# PF3D7_1030100 – RNA helicase in Plasmodium falciparum

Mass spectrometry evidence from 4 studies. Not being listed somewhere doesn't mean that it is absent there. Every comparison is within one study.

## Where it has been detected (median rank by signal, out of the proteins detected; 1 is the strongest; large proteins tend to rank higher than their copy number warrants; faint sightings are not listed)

asexual blood stage (Plasmodium falciparum with Homo sapiens)  no. 1100 of 5900 (1 study)
cultured cells  no. 1100 of 3800 (2 studies, 990 to 1200)
gametocytes  no. 1200 of 4300 (1 study)
cultured cells (Plasmodium falciparum with Homo sapiens)  no. 1600 of 2500 (1 study)